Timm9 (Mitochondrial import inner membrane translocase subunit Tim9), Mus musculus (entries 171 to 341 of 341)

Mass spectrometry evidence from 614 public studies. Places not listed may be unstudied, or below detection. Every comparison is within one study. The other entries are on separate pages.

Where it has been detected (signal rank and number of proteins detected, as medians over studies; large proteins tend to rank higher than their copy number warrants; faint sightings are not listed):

  muscle satellite cells: #1600 of 2700 (1 study)
  embryonic fibroblasts: #2400 of 5900 (22 studies, middle half 1600 to 3000)
  spermatogonia: #2700 of 7300 (1 study)
  alveolar type 2 cells: #1900 of 3700 (1 study)
  hippocampal CA pyramidal cell layer: #1900 of 3800 (1 study)
  neural retina: #2500 of 6200 (2 studies, 2200 to 2800)
  neuroblastoma tumor: #2900 of 8200 (2 studies, 1200 to 4500)
  macrophages: #2300 of 5500 (2 studies, 1500 to 3100)
  bone marrow-derived macrophages: #2500 of 6300 (6 studies, 870 to 4400)
  colon epithelial cells: #2400 of 5800 (4 studies, 1200 to 3400)
  diaphragm: #2600 of 6100 (1 study)
  bone marrow pro/pre-B cells: #2100 of 4200 (1 study)
  sublingual gland: #2100 of 3900 (1 study)
  B16 cells: #2500 of 5600 (1 study)
  epididymal white adipose tissue: #2500 of 5500 (4 studies, 990 to 3400)
  immortalized macrophages: #2400 of 4900 (1 study)
  lung fibroblasts: #2900 of 7100 (1 study)
  lung: #2700 of 5800 (15 studies, middle half 2000 to 3500)
  dentate gyrus granule cell layer: #2200 of 3700 (1 study)
  head: #2700 of 5800 (1 study)
  KP-1 cells: #2100 of 3600 (1 study)
  KPK cells: #2200 of 3700 (1 study)
  calvaria: #2400 of 4600 (1 study)
  NIH-3T3 cells: #2400 of 4600 (6 studies, 1800 to 2500)
  liver sinusoidal endothelial cells: #2900 of 6500 (1 study)
  RAW264.7 cells (Mus musculus with Streptococcus suis): #1900 of 2800 (1 study)
  neocortex: #2600 of 5100 (1 study)
  spinal cord stem cell cultures: #2500 of 4900 (1 study)
  neural stem cells: #2900 of 6500 (2 studies, 1100 to 4800)
  posterior presomitic mesoderm: #3200 of 7400 (1 study)
  sperm: #2200 of 3400 (2 studies, 1500 to 2800)
  somites: #3200 of 7500 (1 study)
  bEnd.3 cells: #2700 of 5300 (2 studies, 1900 to 3500)
  anterior presomitic mesoderm: #3200 of 7500 (1 study)
  forebrain: #2500 of 4700 (2 studies, 900 to 4200)
  late 2-cell embryo: #2700 of 5200 (2 studies, 2100 to 3200)
  B cells: #2600 of 4700 (2 studies, 2000 to 3200)
  lens: #2100 of 3200 (1 study)
  skin fibroblasts: #2800 of 5400 (1 study)
  back skin: #2300 of 3600 (1 study)
  bone marrow monocytes: #2400 of 4100 (1 study)
  bone marrow inflammatory monocytes: #3100 of 6700 (1 study)
  spermatocytes: #3200 of 7000 (1 study)
  dorsal root ganglion: #3500 of 7900 (3 studies, 3300 to 4100)
  preosteoclasts: #2900 of 5600 (1 study)
  pericytes: #2800 of 5000 (1 study)
  AML cells: #3000 of 5600 (1 study)
  testis: #3300 of 6600 (4 studies, 2200 to 3800)
  lung tumor: #2900 of 5000 (2 studies, 2700 to 3000)
  visceral adipose tissue: #3300 of 6300 (2 studies, 2700 to 3800)
  Hoxb8-derived neutrophils: #2600 of 3900 (1 study)
  spleen B cells: #3200 of 5900 (2 studies, 2400 to 4000)
  Th2 cells: #3500 of 7200 (1 study)
  subcutaneous adipose tissue: #3900 of 8700 (1 study)
  activated B cells: #3700 of 7800 (2 studies, 2900 to 4400)
  subcutaneous white adipose tissue: #3500 of 6900 (2 studies, 3300 to 3700)
  retinal progenitor cells: #3000 of 4700 (1 study)
  lymph node T cells: #3700 of 7000 (1 study)
  late 1-cell embryo: #3200 of 5200 (2 studies, 2700 to 3700)
  Th17 cells: #3500 of 6000 (1 study)
  marginal zone B cells: #3400 of 4900 (1 study)
  splenic marginal zone B cells: #3400 of 4900 (1 study)
  calvarial osteoblasts: #3400 of 4800 (1 study)
  gastruloids: #3400 of 5000 (1 study)
  E0771 cells: #3800 of 6000 (1 study)
  IMG microglial cells: #4400 of 7700 (2 studies, 3900 to 4900)
  sciatic nerve: #4400 of 7000 (3 studies, 1900 to 4600)
  proximal colon: #4100 of 5900 (1 study)
  NSC-34 cells: #4300 of 6300 (1 study)
  ML-1 cells: #4800 of 7000 (1 study)
  kidney glomerulus: #5600 of 8800 (1 study)
  spinal cord macrophages: #5600 of 8400 (1 study)
  glomeruli: #6100 of 9700 (1 study)

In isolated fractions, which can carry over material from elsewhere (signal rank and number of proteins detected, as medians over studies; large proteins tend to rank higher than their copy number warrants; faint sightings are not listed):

  brain, mitochondrial-derived vesicles: #26 of 330 (1 study)
  striatum, synaptic membranes: #120 of 2400 (1 study)
  hippocampus, synaptosomes: #400 of 4000 (4 studies, 230 to 1200)
  brain, mitochondria: #300 of 2400 (3 studies, 250 to 430)
  cortical neuron neurites, neurites: #440 of 4500 (1 study)
  primary hepatocytes, culture medium: #370 of 2900 (1 study)
  inferior colliculus, synaptosome-enriched P2 fraction: #490 of 4700 (1 study)
  GT1-7 cells, mitochondria: #420 of 3400 (1 study)
  striatum, synaptic mitochondria: #240 of 1000 (1 study)
  heart, mitochondria: #330 of 1900 (4 studies, 130 to 720)
  cortical neuron soma, soma: #600 of 5800 (1 study)
  kidney, mitochondria: #320 of 1600 (1 study)
  GT1-7 cells, light organelle pellet: #480 of 3500 (1 study)
  skeletal muscle, mitochondria: #260 of 1000 (1 study)
  heart, membranes: #430 of 2700 (1 study)
  brown adipose tissue, mitochondria: #280 of 1100 (4 studies, 250 to 420)
  liver, mitochondria: #440 of 2100 (4 studies, 210 to 630)
  hepatic stellate cells, membranes: #670 of 3900 (1 study)
  kidney, nuclear extract: #1000 of 7200 (1 study)
  cerebral cortex, synaptoneurosomes: #590 of 2300 (1 study)
  mesothelial cells, membranes: #1000 of 6000 (1 study)
  brain, synaptoneurosomes: #860 of 4300 (1 study)
  liver, nuclear extract: #1200 of 6500 (1 study)
  brown adipocytes, mitochondria: #840 of 3200 (1 study)
  cerebral cortex, synaptosomes: #1700 of 8100 (1 study)
  striatum, synaptosomes: #1700 of 7800 (1 study)
  bone marrow, membranes: #1800 of 8500 (1 study)
  small intestinal epithelial cells, membranes: #1700 of 6400 (1 study)
  gonadal white adipocytes, culture medium: #1800 of 6900 (1 study)

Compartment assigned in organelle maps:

  mitochondrion: cortical neurons, primary neurons, kidney, liver, tibialis anterior muscle, E14TG2a cells

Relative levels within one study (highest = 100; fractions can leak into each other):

  kidney 100, lung 58, spleen 24, thymus 12
  muscle-tendon junction 100, skeletal muscle 91, tendon 37
  BV-2 cells 100, microglia 7
  dorsal spinal cord 100, dorsal root ganglion 86, sciatic nerve 28
  tectum 100, septum 99, striatum 72, cerebellum 71, down to frontal cortex 40
  fractions of 4T1 cells: blebbisomes 100, 2800 g pellet 44, motile vesicles 23, large extracellular vesicles 11, down to small extracellular vesicles 2

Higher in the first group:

  angiotensin II infusion vs saline, in aorta segments of adult male Ldlr-/- mice: 1.8-fold (n=48)
  activated vs naive, in primary B cells from mouse lymph nodes: 3.4-fold (n=3)
  anti-CD40 + IL-4 (40 h) vs naive, in B cells purified from lymph nodes of adult C57BL/6 mice: 2-fold (n=3)
  anti-IgM (40 h) vs naive, in B cells purified from lymph nodes of adult C57BL/6 mice: 3.1-fold (n=3)
  anti-IgM + anti-CD40 (40 h) vs naive, in B cells purified from lymph nodes of adult C57BL/6 mice: 3.5-fold (n=3)
  anti-IgM + anti-CD40 + IL-4 (40 h) vs naive, in B cells purified from lymph nodes of adult C57BL/6 mice: 2.7-fold (n=3)
  anti-IgM + IL-4 (40 h) vs naive, in B cells purified from lymph nodes of adult C57BL/6 mice: 2-fold (n=3)
  FOXO inhibitor vs none, both under mTOR inhibitor for 2 days, in single pre-implantation mouse embryos: 1.6-fold (n=5)
  4 weeks vs 1 week of age, in brain of C57BL/6J mice: 2-fold (n=9)
  12 weeks high-fat diet vs chow diet, in wild type, in brown adipose tissue of mice: 1.8-fold (n=4)
  epiblast-like stem cells (72 h) vs 2iL ground state, in mouse E14Tg2a embryonic stem cells: 2-fold (n=3)
  COX10 knockout vs wild type, in gastrocnemius muscle of adult male mice: 2.6-fold (n=3)
  96 h vs 0 h, in mouse embryonic stem cell-derived gastruloids: 1.7-fold (n=3)
  Bud23 knockout (Mck-Cre) vs Cre-negative littermate control, in hearts of 26-day-old Bud23 fl/fl mice: 1.5-fold (n=3)
  Ssbp1 knockout vs control, in ultrapure mitochondria isolated from hearts of 17-week-old mice: 1.4-fold (n=5)
  Tfam knockout vs control, in Percoll-purified mitochondria from hearts of mice: 2-fold (n=2)
  Lrpprc knockout vs control, in Percoll-purified mitochondria from hearts of mice: 1.7-fold (n=3)
  4 weeks vs 1 week of age, in kidney of C57BL/6J mice: 2.4-fold (n=10)
  IMT vs vehicle, both on a high-fat diet, in liver tissue of adult male C57BL/6N mice on a high-fat diet: 1.8-fold (n=3)
  IMT vs vehicle, both on a chow diet, in ultrapure mitochondria isolated from liver of adult male C57BL/6N mice on a chow diet: 1.6-fold (n=3)
  IMT vs vehicle, both on a high-fat diet, in ultrapure mitochondria isolated from liver of adult male C57BL/6N mice on a high-fat diet: 1.7-fold (n=3)
  liver-specific Lonp1 knockout vs wild type, in liver of mice: 1.6-fold (n=3)
  low arginine vs normal arginine medium, both with DMSO, in mouse MBEC4 brain microvascular endothelial cells: 1.6-fold (n=3)
  low arginine vs normal arginine medium, both with GCN2iB, in mouse MBEC4 brain microvascular endothelial cells: 1.6-fold (n=3)
  valinomycin with oleic acid vs valinomycin alone, in mouse NIH-3T3 fibroblasts: 2.3-fold (n=3)
  postnatal day 21 vs day 15, in oocytes isolated from mouse ovaries: 1.6-fold (n=6)
  overfeeding-induced obesity vs ad libitum obesity, in conditioned medium from ex vivo cultured perigonadal adipose tissue of adult male C57BL/6J mice: 2.1-fold (n=5)
  voluntary wheel running vs sedentary, female mice at ZT16, in quadriceps muscle of young mice: 1.7-fold (n=3)
  cold (5 °C) vs thermoneutral (30 °C), 3 weeks, in subcutaneous white adipose tissue of male C57BL/6J mice: 4.9-fold (n=5)
  5% protein vs 20% protein diet, both high-carbohydrate, wild type, in white adipose tissue of mice: 2.1-fold (n=4)

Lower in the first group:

  Lactobacillus reuteri lysate vs untreated, day 8 of differentiation, in 3T3-L1 adipocytes differentiated in culture: 1.5-fold (n=4)
  anti-CD40 (40 h) vs naive, in B cells purified from lymph nodes of adult C57BL/6 mice: 1.9-fold (n=3)
  mTOR inhibitor (2 days) vs normal E4.5, in single pre-implantation mouse embryos: 1.5-fold (n=5)
  Ant2 knockout vs wild type, in CD8 T cells from spleen of mice: quantified only in Wild type (n=5)
  CD3/CD28 stimulation for 48 h vs not stimulated, Foxk1 knockout, in CD8+ T cells from wild-type mice: 2-fold (n=4)
  Usp30 knockout vs wild type, IL-2 maintained, in in vitro activated cytotoxic T lymphocytes from mouse, maintained in IL-2: 3.9-fold (n=4)
  Usp30 knockout vs wild type, both restimulated with anti-CD3 for 4.5 h, in in vitro activated cytotoxic T lymphocytes from mouse, maintained in IL-2: 2-fold (n=4)
  day 4 neutrophils vs day 0 progenitors, control cells, in neutrophils differentiated from mouse Hoxb8 cells for 4 days vs mouse Hoxb8 cell-derived progenitors, before differentiation: 3.2-fold (n=3)
  unilateral ureteral obstruction vs sham operation, in kidney of adult mice: 7.1-fold (n=5)
  DEN-induced tumor vs nontumor tissue of DEN-treated mice, in mitochondria isolated from liver of adult C3H/HeJ mice: 1.6-fold (n=9)
  CCl4 vs olive oil control, in liver of male C57BL/6 mice: 1.5-fold (n=3)
  hepatocyte-specific Atg7 knockout vs control, in cytoplasmic fraction of livers from 3-month-old C57BL/6 mice: 2.3-fold
  tirapazamine-resistant subline (kept in 5 µM tirapazamine) vs parental line, in mouse MH22a hepatoma cells: 1.3-fold (n=3)
  Pkp2 conditional knockout vs control, in right ventricle of mice: 1.4-fold (n=5)
  high-fat diet, L-NAME and chronic hypoxia vs standard chow diet, in right ventricle of adult mice: 1.6-fold (n=4)
  fluvastatin pre-treatment vs none, both LPS + IL-4 in normal medium, in splenic B cells from adult C57BL/6J mice: 2.6-fold (n=4)

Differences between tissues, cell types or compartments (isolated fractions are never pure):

  MoVes vs small EVs, in extracellular vesicles from mouse 4T1 breast cancer cells: 15-fold higher (n=3)
  MoVes vs large EVs, in extracellular vesicles from mouse 4T1 breast cancer cells: 1.8-fold higher (n=3)
  MDVs vs parental mitochondria, PINK1 wild-type, in Mus musculus brain: 9.9-fold higher (n=3)
  MDVs vs parental mitochondria, PINK1 knockout, in Mus musculus brain: 10-fold higher (n=3)
  brain capillary fraction vs whole brain lysate, in Mus musculus: 1.8-fold lower (n=4)
  isolated brain endothelial cells vs full brain tissue, in Mus musculus: 3.7-fold lower (n=4)
  kidney vs liver, ZT7, in Mus musculus nuclear extract: 3-fold higher (n=3)
  left atrium vs left ventricle, in heart tissue of mice: 1.6-fold lower (n=3)
  liver vs brain, in Mus musculus: 1.4-fold lower (n=2)
  lung vs kidney, in Mus musculus: 2-fold lower (n=3)
  lung vs liver, ZT10, in Mus musculus nuclear extract: 3.1-fold lower (n=3)
  preCFU-E vs preMegE, both wild type, in Mus musculus: 1.6-fold higher (n=3)
  right atrium vs right ventricle, in heart tissue of mice: 1.7-fold lower (n=3)
  tendon vs central muscle, in soleus muscle of mice, dissected into parts: 2.5-fold lower (n=4)
  tendon vs muscle-tendon junction, in soleus muscle of mice, dissected into parts: 2.7-fold lower (n=4)
  thymus vs spleen, in Mus musculus: 2.2-fold lower (n=3)